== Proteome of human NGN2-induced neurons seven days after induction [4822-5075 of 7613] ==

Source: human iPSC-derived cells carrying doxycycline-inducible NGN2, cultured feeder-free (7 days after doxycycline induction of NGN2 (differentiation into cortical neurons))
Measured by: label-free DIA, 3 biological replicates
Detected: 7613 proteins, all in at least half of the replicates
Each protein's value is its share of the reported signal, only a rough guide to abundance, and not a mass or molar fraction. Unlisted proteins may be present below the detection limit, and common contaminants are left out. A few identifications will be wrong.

4822. Synapsin-2 (SYN2) — 12 ppm
4823. Pericentrin (PCNT) — 12 ppm
4824. DDB1- and CUL4-associated factor 1 (DCAF1) — 12 ppm
4825. Mechanosensitive cation channel TMEM63B (TMEM63B) — 12 ppm
4826. BRCA2-interacting transcriptional repressor EMSY (EMSY) — 12 ppm
4827. LYR motif-containing protein 2 (LYRM2) — 12 ppm
4828. Probable tRNA(His) guanylyltransferase (THG1L) — 12 ppm
4829. Hsp90 co-chaperone Cdc37-like 1 (CDC37L1) — 12 ppm
4830. B-cell receptor-associated protein 29 (BCAP29) — 12 ppm
4831. PHD finger protein 14 (PHF14) — 12 ppm
4832. Insulin gene enhancer protein ISL-1 (ISL1) — 12 ppm
4833. Prolyl 3-hydroxylase OGFOD1 (OGFOD1) — 12 ppm
4834. Ceramide synthase (TLCD3B) — 12 ppm
4835. Actin-binding protein WASF3 (WASF3) — 12 ppm
4836. Uncharacterized protein C11orf98 (C11orf98) — 12 ppm
4837. Ubiquinone biosynthesis monooxygenase COQ6, mitochondrial (COQ6) — 12 ppm
4838. Macrophage-capping protein (CAPG) — 12 ppm
4839. Protein YIPF3 (YIPF3) — 12 ppm
4840. Nonsense-mediated mRNA decay factor SMG9 (SMG9) — 12 ppm
4841. Signal transducer and activator of transcription 6 (STAT6) — 12 ppm
4842. AP-4 complex subunit beta-1 (AP4B1) — 12 ppm
4843. Leucine-rich repeat-containing protein 4B (LRRC4B) — 12 ppm
4844. Tubulin-specific chaperone cofactor E-like protein (TBCEL) — 12 ppm
4845. Multiple epidermal growth factor-like domains protein 8 (MEGF8) — 12 ppm
4846. Histone-lysine N-methyltransferase SETDB1 (SETDB1) — 12 ppm
4847. Ral guanine nucleotide dissociation stimulator-like 2 (RGL2) — 12 ppm
4848. p21-activated protein kinase-interacting protein 1 (PAK1IP1) — 12 ppm
4849. NF-kappa-B essential modulator (IKBKG) — 12 ppm
4850. WD repeat-containing protein 55 (WDR55) — 12 ppm
4851. Acyl-CoA:lysophosphatidylglycerol acyltransferase 1 (LPGAT1) — 12 ppm
4852. Inhibitor of growth protein 4 (ING4) — 12 ppm
4853. DNA-directed RNA polymerase I subunit RPA34 (POLR1G) — 12 ppm
4854. Histone-lysine N-methyltransferase NSD2 (NSD2) — 12 ppm
4855. Matrix metalloproteinase-15 (MMP15) — 12 ppm
4856. Man(5)GlcNAc(2)-PP-dolichol translocation protein RFT1 (RFT1) — 12 ppm, seen in 2 of 3
4857. Macoilin (MACO1) — 12 ppm
4858. Kinesin-like protein KIF26A (KIF26A) — 12 ppm
4859. Transmembrane emp24 domain-containing protein 3 (TMED3) — 12 ppm
4860. DNA repair endonuclease XPF (ERCC4) — 12 ppm
4861. Leucine-rich repeat neuronal protein 1 (LRRN1) — 12 ppm
4862. Pleckstrin homology domain-containing family H member 3 (PLEKHH3) — 12 ppm
4863. Long-chain fatty acid transport protein 1 (SLC27A1) — 12 ppm
4864. DNA-directed RNA polymerases I, II, and III subunit RPABC3 (POLR2H) — 12 ppm
4865. Dehydrogenase/reductase SDR family member 11 (DHRS11) — 12 ppm
4866. Arf-GAP with Rho-GAP domain, ANK repeat and PH domain-containing protein 1 (ARAP1) — 12 ppm
4867. Golgi integral membrane protein 4 (GOLIM4) — 12 ppm
4868. Mediator of RNA polymerase II transcription subunit 20 (MED20) — 12 ppm
4869. Mediator of RNA polymerase II transcription subunit 24 (MED24) — 12 ppm
4870. Aspartyl aminopeptidase (DNPEP) — 12 ppm
4871. Cation-dependent mannose-6-phosphate receptor (M6PR) — 11 ppm
4872. Rho-related GTP-binding protein RhoN (RND2) — 11 ppm
4873. Threonine--tRNA ligase 2, cytoplasmic (TARS3) — 11 ppm
4874. Major centromere autoantigen B (CENPB) — 11 ppm
4875. Ubinuclein-2 (UBN2) — 11 ppm
4876. Nuclear envelope pore membrane protein POM 121 (POM121) — 11 ppm
4877. Alpha-mannosidase 2 (MAN2A1) — 11 ppm
4878. Inactive tyrosine-protein kinase transmembrane receptor ROR1 (ROR1) — 11 ppm
4879. Bromodomain-containing protein 2 (BRD2) — 11 ppm
4880. Peptidylprolyl isomerase domain and WD repeat-containing protein 1 (PPWD1) — 11 ppm
4881. Nuclear nucleic acid-binding protein C1D (C1D) — 11 ppm
4882. PDZ domain-containing protein 8 (PDZD8) — 11 ppm
4883. N(6)-adenosine-methyltransferase non-catalytic subunit METTL14 (METTL14) — 11 ppm
4884. SAGA-associated factor 29 (SGF29) — 11 ppm
4885. Unconventional prefoldin RPB5 interactor 1 (URI1) — 11 ppm
4886. Signal transducer and activator of transcription 3 (STAT3) — 11 ppm
4887. TAF6-like RNA polymerase II p300/CBP-associated factor-associated factor 65 kDa subunit 6L (TAF6L) — 11 ppm
4888. E3 ubiquitin-protein ligase pellino homolog 2 (PELI2) — 11 ppm
4889. 6-pyruvoyl tetrahydrobiopterin synthase (PTS) — 11 ppm
4890. Ras-related protein Rap-1A (RAP1A) — 11 ppm
4891. Proton-transporting V-type ATPase complex assembly regulator TMEM9 (TMEM9) — 11 ppm
4892. Serine/threonine-protein kinase PAK 5 (PAK5) — 11 ppm
4893. E3 ubiquitin-protein ligase HACE1 (HACE1) — 11 ppm
4894. Protein SERAC1 (SERAC1) — 11 ppm
4895. Neuroligin-2 (NLGN2) — 11 ppm
4896. Inositol 1,4,5-trisphosphate-gated calcium channel ITPR2 (ITPR2) — 11 ppm
4897. A-kinase anchor protein 10, mitochondrial (AKAP10) — 11 ppm
4898. Sphingolipid delta(4)-desaturase DES1 (DEGS1) — 11 ppm
4899. ADP-ribosylation factor-binding protein GGA3 (GGA3) — 11 ppm
4900. Calsyntenin-1 (CLSTN1) — 11 ppm
4901. Protein NipSnap homolog 3B (NIPSNAP3B) — 11 ppm
4902. tRNA (uracil-5-)-methyltransferase homolog A (TRMT2A) — 11 ppm
4903. UPF0688 protein C1orf174 (C1orf174) — 11 ppm
4904. Heme A synthase COX15 (COX15) — 11 ppm
4905. S phase cyclin A-associated protein in the endoplasmic reticulum (SCAPER) — 11 ppm
4906. Bromodomain and PHD finger-containing protein 3 (BRPF3) — 11 ppm
4907. Constitutive coactivator of PPAR-gamma-like protein 2 (FAM120C) — 11 ppm
4908. DDB1- and CUL4-associated factor 11 (DCAF11) — 11 ppm
4909. Dickkopf-related protein 3 (DKK3) — 11 ppm
4910. tRNA (adenine(58)-N(1))-methyltransferase catalytic subunit TRMT61A (TRMT61A) — 11 ppm
4911. Ubiquitin-like protein ATG12 (ATG12) — 11 ppm
4912. Carboxypeptidase Q (CPQ) — 11 ppm
4913. Pleckstrin homology domain-containing family A member 8 (PLEKHA8) — 11 ppm
4914. Ubiquitin carboxyl-terminal hydrolase 19 (USP19) — 11 ppm
4915. Calcium-responsive transactivator (SS18L1) — 11 ppm
4916. Dual specificity calcium/calmodulin-dependent 3',5'-cyclic nucleotide phosphodiesterase 1C (PDE1C) — 11 ppm
4917. Integrator complex subunit 14 (INTS14) — 11 ppm
4918. rRNA methyltransferase 2, mitochondrial (MRM2) — 11 ppm
4919. Protein PAT1 homolog 1 (PATL1) — 11 ppm
4920. Contactin-associated protein-like 2 (CNTNAP2) — 11 ppm
4921. Sodium- and chloride-dependent creatine transporter 1 (SLC6A8) — 11 ppm
4922. Abasic site processing protein HMCES (HMCES) — 11 ppm
4923. Golgi to ER traffic protein 4 homolog (GET4) — 11 ppm
4924. Sodium channel protein type 3 subunit alpha (SCN3A) — 11 ppm
4925. Protein unc-119 homolog A (UNC119) — 11 ppm
4926. GTP-binding protein 2 (GTPBP2) — 11 ppm
4927. Bcl2-associated agonist of cell death (BAD) — 11 ppm
4928. Kinesin-like protein KIF21B (KIF21B) — 11 ppm
4929. Sideroflexin-3 (SFXN3) — 11 ppm
4930. SEC14-like protein 1 (SEC14L1) — 11 ppm
4931. Uncharacterized protein KIAA2013 (KIAA2013) — 11 ppm
4932. EGF domain-specific O-linked N-acetylglucosamine transferase (EOGT) — 11 ppm
4933. Ankyrin repeat domain-containing protein 13D (ANKRD13D) — 11 ppm
4934. Methyltransferase-like 26 (METTL26) — 11 ppm
4935. LIM/homeobox protein Lhx1 (LHX1/LHX5) — 11 ppm
4936. Maestro heat-like repeat-containing protein family member 1 (MROH1) — 11 ppm
4937. Peptide-N(4)-(N-acetyl-beta-glucosaminyl)asparagine amidase (NGLY1) — 11 ppm
4938. PHD finger protein 3 (PHF3) — 11 ppm
4939. [F-actin]-monooxygenase MICAL3 (MICAL3) — 11 ppm
4940. Peregrin (BRPF1) — 11 ppm
4941. Autophagy protein 5 (ATG5) — 11 ppm
4942. Signal peptide, CUB and EGF-like domain-containing protein 1 (SCUBE1) — 11 ppm
4943. Amyloid beta precursor protein binding family B member 1 (APBB1) — 11 ppm
4944. Mediator of RNA polymerase II transcription subunit 19 (MED19) — 11 ppm
4945. Kelch-like protein 11 (KLHL11) — 11 ppm
4946. Adenylate cyclase type 9 (ADCY9) — 11 ppm
4947. Upstream-binding protein 1 (UBP1) — 11 ppm
4948. FAST kinase domain-containing protein 1, mitochondrial (FASTKD1) — 11 ppm
4949. Msx2-interacting protein (SPEN) — 11 ppm
4950. Sodium-driven chloride bicarbonate exchanger (SLC4A10) — 11 ppm
4951. NEDD4 family-interacting protein 1 (NDFIP1) — 11 ppm
4952. Oligosaccharyltransferase complex subunit OSTC (OSTC) — 11 ppm
4953. Negative elongation factor E (NELFE) — 11 ppm
4954. Osteopetrosis-associated transmembrane protein 1 (OSTM1) — 11 ppm, seen in 2 of 3
4955. Pogo transposable element with KRAB domain (POGK) — 11 ppm
4956. Cdc42-interacting protein 4 (TRIP10) — 11 ppm
4957. TOX high mobility group box family member 4 (TOX4) — 11 ppm
4958. Large ribosomal subunit protein uL30m (MRPL30) — 11 ppm
4959. MBT domain-containing protein 1 (MBTD1) — 11 ppm
4960. RNA-binding protein 33 (RBM33) — 11 ppm
4961. Splicing factor C9orf78 (C9orf78) — 11 ppm
4962. BCLAF1 and THRAP3 family member 3 (BCLAF3) — 11 ppm
4963. POTE ankyrin domain family member J (POTEJ) — 11 ppm
4964. tRNA (34-2'-O)-methyltransferase regulator WDR6 (WDR6) — 11 ppm
4965. Battenin (CLN3) — 11 ppm
4966. Serine/threonine-protein kinase DCLK2 (DCLK2) — 11 ppm
4967. Proteasome assembly chaperone 3 (PSMG3) — 11 ppm
4968. DNA repair protein complementing XP-C cells (XPC) — 11 ppm
4969. Charged multivesicular body protein 6 (CHMP6) — 11 ppm
4970. Syntaxin-binding protein 5-like (STXBP5L) — 11 ppm
4971. Matrix metalloproteinase-14 (MMP14) — 11 ppm
4972. Smad nuclear-interacting protein 1 (SNIP1) — 11 ppm
4973. Epiplakin (EPPK1) — 11 ppm
4974. Protocadherin gamma-B4 (PCDHGB4) — 11 ppm
4975. Zinc finger protein 668 (ZNF668) — 11 ppm
4976. Protein spire homolog 1 (SPIRE1) — 11 ppm
4977. Methionine-R-sulfoxide reductase B2, mitochondrial (MSRB2) — 11 ppm
4978. ATP-binding cassette sub-family D member 1 (ABCD1) — 11 ppm
4979. Dol-P-Glc:Glc(2)Man(9)GlcNAc(2)-PP-Dol alpha-1,2-glucosyltransferase (ALG10/ALG10B) — 11 ppm
4980. Small integral membrane protein 12 (SMIM12) — 11 ppm
4981. Glycerol kinase (GK) — 11 ppm
4982. Protein Njmu-R1 (C17orf75) — 11 ppm
4983. COMM domain-containing protein 5 (COMMD5) — 11 ppm
4984. Zinc finger protein 516 (ZNF516) — 11 ppm
4985. ATP-dependent (S)-NAD(P)H-hydrate dehydratase (NAXD) — 11 ppm
4986. COMM domain-containing protein 3 (COMMD3) — 11 ppm
4987. Cysteine-rich motor neuron 1 protein (CRIM1) — 11 ppm
4988. Guanine nucleotide-binding protein G(I)/G(S)/G(O) subunit gamma-7 (GNG7) — 11 ppm
4989. Protein O-mannosyl-transferase TMTC3 (TMTC3) — 11 ppm
4990. Membrane-bound glycerophospholipid O-acyltransferase 2 (MBOAT2) — 11 ppm
4991. Ribose-5-phosphate isomerase (RPIA) — 11 ppm
4992. DnaJ homolog subfamily B member 4 (DNAJB4) — 11 ppm
4993. Protein HIRA (HIRA) — 11 ppm
4994. Iron-sulfur cluster co-chaperone protein HscB (HSCB) — 11 ppm
4995. Mitogen-activated protein kinase kinase kinase 4 (MAP3K4) — 11 ppm
4996. Ubiquitin carboxyl-terminal hydrolase MINDY-3 (MINDY3) — 11 ppm
4997. Segment polarity protein dishevelled homolog DVL-1 (DVL1) — 11 ppm
4998. Ribonuclease P protein subunit p40 (RPP40) — 11 ppm
4999. Rab11 family-interacting protein 2 (RAB11FIP2) — 11 ppm
5000. H(+)/Cl(-) exchange transporter 5 (CLCN5) — 11 ppm
5001. Serine/threonine-protein kinase D2 (PRKD2) — 11 ppm
5002. Stromal interaction molecule 1 (STIM1) — 11 ppm
5003. Charged multivesicular body protein 5 (CHMP5) — 11 ppm
5004. Receptor-type tyrosine-protein phosphatase F (PTPRF) — 11 ppm
5005. Calcium/calmodulin-dependent protein kinase type 1 (CAMK1) — 11 ppm
5006. Cortactin-binding protein 2 (CTTNBP2) — 11 ppm
5007. Amyloid-beta A4 precursor protein-binding family A member 2 (APBA2) — 11 ppm
5008. Mitochondrial transcription rescue factor 1 (MTRES1) — 11 ppm
5009. Adipose-secreted signaling protein (ADISSP) — 11 ppm
5010. GPI inositol-deacylase (PGAP1) — 11 ppm
5011. Voltage-dependent calcium channel beta subunit-associated regulatory protein (CBARP) — 11 ppm
5012. GRB2-associated-binding protein 1 (GAB1) — 11 ppm
5013. Rho-related GTP-binding protein RhoE (RND3) — 11 ppm
5014. Neutral cholesterol ester hydrolase 1 (NCEH1) — 11 ppm
5015. Kinesin-like protein KIF2C (KIF2C) — 11 ppm, seen in 2 of 3
5016. Interleukin-17 receptor D (IL17RD) — 11 ppm
5017. Rho guanine nucleotide exchange factor 10-like protein (ARHGEF10L) — 11 ppm
5018. Luc7-like protein 3 (LUC7L3) — 11 ppm
5019. Glycogenin-2 (GYG2) — 11 ppm
5020. Single-strand selective monofunctional uracil DNA glycosylase (SMUG1) — 11 ppm
5021. Palmitoyl thioesterase CPT1C (CPT1C) — 11 ppm
5022. Unconventional myosin-IXa (MYO9A) — 11 ppm
5023. 1-acyl-sn-glycerol-3-phosphate acyltransferase beta (AGPAT2) — 11 ppm, seen in 2 of 3
5024. YTH domain-containing family protein 1 (YTHDF1) — 11 ppm
5025. Histone acetyltransferase KAT8 (KAT8) — 11 ppm
5026. Developmental pluripotency-associated protein 4 (DPPA4) — 11 ppm
5027. Protein TASOR (TASOR) — 11 ppm
5028. Rabphilin-3A (RPH3A) — 11 ppm
5029. E3 ubiquitin-protein ligase TRIM65 (TRIM65) — 11 ppm
5030. General transcription factor IIE subunit 1 (GTF2E1) — 11 ppm
5031. Volume-regulated anion channel subunit LRRC8D (LRRC8D) — 11 ppm
5032. Paladin (PALD1) — 11 ppm
5033. LETM1 domain-containing protein 1 (LETMD1) — 11 ppm
5034. PiggyBac transposable element-derived protein 5 (PGBD5) — 11 ppm
5035. Beta-1,4-galactosyltransferase 7 (B4GALT7) — 10 ppm
5036. Activator of basal transcription 1 (ABT1) — 10 ppm
5037. Gamma-glutamylaminecyclotransferase (GGACT) — 10 ppm
5038. Serine/threonine-protein kinase 25 (STK25) — 10 ppm
5039. Heat shock factor protein 1 (HSF1) — 10 ppm
5040. N-chimaerin (CHN1) — 10 ppm
5041. DNA polymerase delta subunit 2 (POLD2) — 10 ppm
5042. RING-type E3 ubiquitin-protein ligase PPIL2 (PPIL2) — 10 ppm
5043. Solute carrier family 35 member E2B (SLC35E2B) — 10 ppm
5044. Vacuolar fusion protein CCZ1 homolog B (CCZ1B/CCZ1) — 10 ppm
5045. Protein arginine N-methyltransferase 6 (PRMT6) — 10 ppm
5046. Transcription elongation factor A protein-like 3 (TCEAL3) — 10 ppm
5047. Cystathionine gamma-lyase (CTH) — 10 ppm
5048. Serine/arginine-rich splicing factor 12 (SRSF12) — 10 ppm
5049. Myeloid differentiation primary response protein MyD88 (MYD88) — 10 ppm
5050. Isoaspartyl peptidase/L-asparaginase (ASRGL1) — 10 ppm
5051. Succinate-semialdehyde dehydrogenase, mitochondrial (ALDH5A1) — 10 ppm
5052. DnaJ homolog subfamily B member 12 (DNAJB12) — 10 ppm
5053. Protein FAM171B (FAM171B) — 10 ppm
5054. Interferon-related developmental regulator 1 (IFRD1) — 10 ppm
5055. 2-(3-amino-3-carboxypropyl)histidine synthase subunit 1 (DPH1) — 10 ppm
5056. N(4)-(beta-N-acetylglucosaminyl)-L-asparaginase (AGA) — 10 ppm
5057. Lysine-specific demethylase 9 (RSBN1) — 10 ppm
5058. Putative nucleotidyltransferase MAB21L1 (MAB21L1/MAB21L2) — 10 ppm
5059. Ubiquitin-protein ligase E3B (UBE3B) — 10 ppm
5060. Lysophosphatidic acid receptor 2 (LPAR2) — 10 ppm
5061. Serine/threonine-protein kinase 3 (STK3) — 10 ppm
5062. Non-structural maintenance of chromosomes element 4 homolog A (NSMCE4A) — 10 ppm
5063. Sterile alpha motif domain-containing protein 1 (SAMD1) — 10 ppm
5064. RING finger protein unkempt homolog (UNK) — 10 ppm
5065. Membralin (TMEM259) — 10 ppm
5066. DET1- and DDB1-associated protein 1 (DDA1) — 10 ppm
5067. Guanine nucleotide exchange factor DBS (MCF2L) — 10 ppm
5068. Endoplasmic reticulum-Golgi intermediate compartment protein 3 (ERGIC3) — 10 ppm
5069. PAN2-PAN3 deadenylation complex catalytic subunit PAN2 (PAN2) — 10 ppm
5070. Zinc finger protein ZIC 2 (ZIC2) — 10 ppm, seen in 2 of 3
5071. Lipoma-preferred partner (LPP) — 10 ppm
5072. Gigaxonin (GAN) — 10 ppm
5073. Peroxisomal 2,4-dienoyl-CoA reductase [(3E)-enoyl-CoA-producing] (DECR2) — 10 ppm
5074. Charged multivesicular body protein 3 (CHMP3) — 10 ppm
5075. E3 ubiquitin-protein transferase RMND5A (RMND5A) — 10 ppm